Title: Ccn2 – CCN family member 2, Mus musculus

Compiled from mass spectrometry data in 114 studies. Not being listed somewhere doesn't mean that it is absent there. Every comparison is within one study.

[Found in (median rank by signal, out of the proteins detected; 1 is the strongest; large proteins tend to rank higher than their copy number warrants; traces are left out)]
- podocytes | #250 of 7400 (1 study)
- lung fibroblasts | #320 of 7100 (1 study)
- NCU10K cells | #430 of 3600 (1 study)
- thoracic aorta | #660 of 7900 (1 study)
- left atrium | #640 of 5300 (2 studies, 490 to 780)
- urine | #410 of 2000 (1 study)
- tenocytes | #730 of 6200 (1 study)
- renal proximal tubule cells | #520 of 2000 (1 study)
- pericytes | #920 of 5000 (1 study)
- mIMCD3 cells | #980 of 5400 (1 study)
- cerebrospinal fluid | #450 of 1100 (7 studies, 340 to 460)
- amniotic fluid | #340 of 530 (1 study)
- right atrium | #1100 of 5500 (2 studies, 970 to 1300)
- pulmonary artery smooth muscle cells | #730 of 2200 (1 study)
- embryonic fibroblasts | #1300 of 6400 (16 studies, middle half 930 to 1800)
- lymph node fibroblastic reticular cells | #1000 of 2800 (1 study)
- pancreatic cancer organoids | #1400 of 5100 (1 study)
- aortic root | #960 of 2400 (1 study)
- kidney glomerulus | #1900 of 8800 (1 study)
- ear dermis | #910 of 2000 (1 study)
- aorta | #1400 of 4600 (2 studies, 790 to 2000)
- glomeruli | #2200 of 9700 (1 study)
- superior mesenteric artery | #1300 of 2400 (1 study)
- calvarial osteoblasts | #1900 of 4800 (1 study)
- glomerulus | #2200 of 6200 (4 studies, 1600 to 3200)
- reprogrammed hepatocytes | #1800 of 3800 (1 study)
- cortical astrocytes | #2300 of 6500 (1 study)
- small cell lung cancer cells | #2200 of 5700 (1 study)
- MPC3 cells | #1500 of 2500 (1 study)
- CLU177 cells | #1900 of 4100 (1 study)
- heart | #2000 of 3900 (8 studies, middle half 1800 to 2600)
- cultured microglia | #2900 of 7000 (1 study)
- blood myeloid cells | #2800 of 6000 (1 study)
- mesangial cells | #2200 of 3500 (1 study)
- kidney medullary cells | #2500 of 4200 (1 study)
- liver sinusoidal endothelial cells | #3300 of 6500 (1 study)
- NIH-3T3 cells | #3200 of 5800 (2 studies, 2900 to 3500)
- hepatoma cells | #4000 of 8600 (1 study)
- fibroblasts | #3900 of 7900 (1 study)
- heart left ventricle | #3200 of 5100 (2 studies, 2900 to 3500)
- lung | #4200 of 8500 (4 studies, 3300 to 5300)
- C2C12 cells | #3600 of 6100 (2 studies, 2900 to 4200)
- pancreatic cancer cells | #4100 of 7100 (1 study)
- Hepa 1-6 cells | #4700 of 7800 (1 study)
- bone marrow-derived macrophages | #4600 of 7000 (2 studies, 4100 to 5200)
- ovary | #5100 of 7900 (1 study)
- brain | #6300 of 9900 (1 study)

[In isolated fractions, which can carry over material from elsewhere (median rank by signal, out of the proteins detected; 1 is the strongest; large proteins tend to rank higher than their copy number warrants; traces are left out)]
- prostate organoids, culture medium | #18 of 310 (1 study)
- keratinocytes, culture medium | #21 of 330 (1 study)
- dermal fibroblasts, culture medium | #44 of 1100 (2 studies, 10 to 78)
- brain endothelial cells, culture medium | #62 of 2000 (1 study)
- pancreatic ductal adenocarcinoma cells, integrin adhesion complexes | #36 of 420 (1 study)
- reprogrammed hepatocytes, culture medium | #92 of 1700 (1 study)
- pancreatic cancer cell lines, culture medium | #63 of 650 (1 study)
- dermal fibroblasts, extracellular matrix | #47 of 250 (1 study)
- fibroblasts, culture medium | #140 of 1900 (2 studies, 35 to 240)
- pancreatic cancer cells, culture medium | #220 of 2800 (1 study)
- 9091 pancreatic cancer cells, culture medium | #240 of 2700 (1 study)
- 8661 pancreatic cancer cells, culture medium | #250 of 2600 (1 study)
- heart, amyloid fibrils | #85 of 310 (1 study)
- hepatic stellate cells, cytosol | #600 of 3100 (1 study)
- hepatic stellate cells, membranes | #770 of 3900 (1 study)
- lung, extracellular vesicles | #740 of 2600 (1 study)
- small intestinal epithelial cells, membranes | #1500 of 6400 (1 study)

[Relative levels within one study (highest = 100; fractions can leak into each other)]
- left atrium 100, right atrium 37, left ventricle 1, right ventricle 1
- cultured microglia 100, BV-2 cells 1
- olfactory bulb 100, frontal cortex 34, hippocampus 30, tectum 17, down to septum 13
- fractions of 4T1 cells: motile vesicles 100, blebbisomes 40, small extracellular vesicles 23, 2800 g pellet 16, down to large extracellular vesicles 8

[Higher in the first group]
- day 17 vs day 11 [amniotic fluid of mouse fetuses]: 3.4× (n=3)
- angiotensin II infusion vs saline [aorta segments of adult male Ldlr-/- mice]: 3.7× (n=48)
- angiotensin II infusion vs no angiotensin II, in control mice [whole aorta of Srf-floxed mice treated with tamoxifen]: 2.5× (n=6)
- LmnaG609G/G609G progeria (Mmp13+/+) vs wild type [aortic arch of 10-week-old mice (formalin-fixed, paraffin-embedded)]: 2.2× (n=5)
- adenine-induced chronic kidney disease vs control diet, both vehicle-treated [blood serum of adult male C57BL/6JCrl mice]: 1.7× (n=5)
- Psme3 siRNA vs control luciferase siRNA [mouse C2C12 myoblast cells]: 1.8× (n=2)
- Acly shRNA knockdown vs control [mouse C3H10T1/2 cells]: 1.9× (n=3)
- ZNG1 mutant vs wild type, both with Beng50 [cultured mouse cells with mutant ZNG1 vs cultured mouse cells with wild-type ZNG1]: 2.4× (n=4)
- CYLD-deficient vs wild-type, day 3 of reprogramming [mouse embryonic fibroblasts and early iPSC colonies during reprogramming with Yamanaka factors]: 3.5× (n=3)
- Bud23 knockout (Mck-Cre) vs Cre-negative littermate control [hearts of 26-day-old Bud23 fl/fl mice]: quantified only in Bud23 knockout (n=3)
- CAG-TFAM overexpression vs control [heart of C57BL/6N mice]: 4.3× (n=4)
- heterozygous Chchd10 mutant knock-in vs wild type [heart tissue of mice]: 1.8× (n=4)
- transverse aortic constriction (7 days) vs sham surgery (7 days) [heart tissue of adult mice]: 2.3× (n=4)
- AAV wild-type Rbm20 vs PBS, in wild-type mice [hearts of mice]: 2.9× (n=4)
- Rbm20 P635L knock-in vs wild type [NP-40 soluble fraction of left ventricles of 14-17 week old mice]: 3.1× (n=6)
- Rbm20 R636Q knock-in vs wild type [NP-40 soluble fraction of left ventricles of 14-17 week old mice]: 2.4× (n=6)
- TGFB1 vs untreated, in wild-type hepatocytes [conditioned medium (secretome) of cultured wild-type mouse hepatocytes]: 2.3× (n=4)
- ischemia-reperfusion injury vs sham, both on control diet [kidney of male mice]: 2.6× (n=3)
- 32 °C vs 37 °C, both in 350 mOsm/l medium [quiescent primary lung fibroblasts from mice, grown to confluence in culture]: 1.8× (n=2)
- low arginine vs normal arginine medium, both with DMSO [mouse MBEC4 brain microvascular endothelial cells]: 4.8× (n=3)
- RNF185 shRNA knockdown vs empty pLKO vector control [mouse prostate cancer MPC3 cells]: 1.5× (n=3)
- cycloheximide vs control [mouse NIH/3T3 fibroblasts]: quantified only in Cycloheximide (n=4)
- day 3 vs day 1 after plating, wild-type Erk1 [NIH3T3 mouse fibroblast stable clones expressing human Erk1]: 3.4× (n=3)
- ERK inhibitor (24 h) vs DMSO [primary myoblasts isolated from mouse gastrocnemius muscle and expanded in culture]: quantified only in ERK inhibitor (n=3)
- doxycycline-induced ERG expression vs untreated [secreted proteins in conditioned medium of mouse prostate organoids carrying a doxycycline-inducible ERG vector]: 1.7× (n=4)
- Pkp2 conditional knockout vs control [right ventricle of mice]: 1.8× (n=5)
- smooth muscle-specific LRP1 knockout vs wild type [superior mesenteric artery of 14-week-old mice]: 12× (n=4)
- proximal tubule megalin deletion vs Cre-negative control, before cardiac arrest and CPR [24 h urine collections from adult LRP2(fl/fl);apoE-Cre mice]: 11× (n=2)

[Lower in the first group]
- trametinib plus nintedanib (3 days) vs untreated [secreted proteins in concentrated culture supernatant of mouse 9091 pancreatic cancer cells]: 13× (n=3)
- trametinib plus nintedanib (7 days) vs untreated [secreted proteins in concentrated culture supernatant of mouse 9091 pancreatic cancer cells]: 25× (n=3)
- day 15 vs day 13 [amniotic fluid of mouse fetuses]: 2× (n=3)
- day 3 vs day 0 of reprogramming, wild-type [mouse embryonic fibroblasts and early iPSC colonies during reprogramming with Yamanaka factors]: 38× (n=3)
- day 3 vs day 0 of reprogramming, CYLD-deficient [mouse embryonic fibroblasts and early iPSC colonies during reprogramming with Yamanaka factors]: 10× (n=3)
- 200 nM halofuginone (5 h) vs untreated, in eIF2α S/S cells [mouse embryonic fibroblasts with wild-type eIF2α (S/S)]: 1.7× (n=2)
- 200 nM halofuginone (5 h) vs untreated, in eIF2α A/A cells [mouse embryonic fibroblasts with non-phosphorylatable eIF2α (S51A, A/A)]: 2.5× (n=2)
- Lonp1 siRNA knockdown (48 h) vs non-targeting siRNA [immortalized mouse embryonic fibroblasts]: quantified only in control (n=3)
- Clpp knockout plus Lonp1 knockdown vs control [immortalized mouse embryonic fibroblasts]: quantified only in control (n=3)
- Wdr7 knockout vs control sgRNA [post-nuclear supernatant of doxycycline-induced Cas9 mouse embryonic fibroblasts]: 1.8× (n=4)
- Foxn1 overexpression vs GFP control, both in normoxia [cultured mouse keratinocytes co-cultured with dermal fibroblasts]: 3.3×
- Foxn1 overexpression vs GFP control, both in hypoxia [cultured mouse keratinocytes co-cultured with dermal fibroblasts]: 3×
- Foxn1 overexpression in keratinocytes vs GFP control, both in normoxia [conditioned medium of cultured mouse keratinocytes co-cultured with dermal fibroblasts]: 2.6×
- Foxn1 overexpression in keratinocytes vs GFP control, both in hypoxia [conditioned medium of cultured mouse keratinocytes co-cultured with dermal fibroblasts]: 3.4×
- methionine-deprived diet vs control diet, both after ischemia-reperfusion injury [kidney of male mice]: 1.9× (n=3)
- day 21 vs day 7 of osteogenic differentiation [matrix vesicles isolated from extracellular matrix of MC3T3-E1 mouse osteoblast cultures]: 1.8× (n=3)
- BB94 vs DMSO [conditioned medium of cultured pancreatic cancer cells derived from KPCP mouse tumors]: 1.8× (n=3)

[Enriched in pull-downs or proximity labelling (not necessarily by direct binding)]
- LysoTag lysosome IP vs mock IP [anti-HA pull-downs from homozygous VPS35 D620N knock-in mouse embryonic fibroblasts]: 4.9× (n=6)

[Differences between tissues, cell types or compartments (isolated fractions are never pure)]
- MoVes vs small EVs [extracellular vesicles from mouse 4T1 breast cancer cells]: 4.9× higher (n=3)
- MoVes vs large EVs [extracellular vesicles from mouse 4T1 breast cancer cells]: 11× higher (n=3)
- left atrium vs left ventricle [heart tissue of mice]: 980× higher (n=3)
- mesangial cells vs endothelial cells [Mus musculus]: quantified only in mesangial (n=5)
- right atrium vs right ventricle [heart tissue of mice]: 390× higher (n=3)